== AP2S1 (AP-2 complex subunit sigma), Macaca mulatta ==

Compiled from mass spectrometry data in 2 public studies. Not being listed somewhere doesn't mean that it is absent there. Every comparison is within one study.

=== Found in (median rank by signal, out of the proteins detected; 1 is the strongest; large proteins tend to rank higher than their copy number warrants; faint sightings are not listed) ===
* supramarginal gyrus | no. 240 of 6200 (1 study)
* frontal pole | no. 250 of 6000 (1 study)
* hippocampus | no. 270 of 5800 (1 study)
* superior temporal gyrus | no. 280 of 6000 (1 study)
* hypothalamus | no. 380 of 6100 (1 study)
* entorhinal cortex | no. 310 of 1300 (1 study)
* primary visual cortex | no. 390 of 1200 (1 study)
* aortic arch | no. 790 of 4800 (1 study)
* lung | no. 960 of 6200 (1 study)
* adrenal gland | no. 1100 of 7100 (1 study)
* kidney | no. 1000 of 5900 (1 study)
* femoral artery | no. 780 of 3500 (1 study)
* cecum | no. 1100 of 6500 (1 study)
* ovary | no. 930 of 4400 (1 study)
* stomach | no. 1200 of 6600 (1 study)
* pituitary gland | no. 1200 of 7200 (1 study)
* dorsolateral prefrontal cortex | no. 520 of 1100 (1 study)
* uterus | no. 1100 of 4800 (1 study)
* spleen | no. 1400 of 6400 (1 study)
* thymus | no. 1500 of 6800 (1 study)
* thyroid gland | no. 1300 of 5000 (1 study)
* pancreas | no. 1500 of 5300 (1 study)
* liver | no. 1400 of 4900 (1 study)
* duodenum | no. 1600 of 5900 (1 study)
* carotid artery | no. 1500 of 4500 (1 study)
* skeletal muscle | no. 1200 of 2000 (1 study)
* ileocecum | no. 2000 of 5300 (1 study)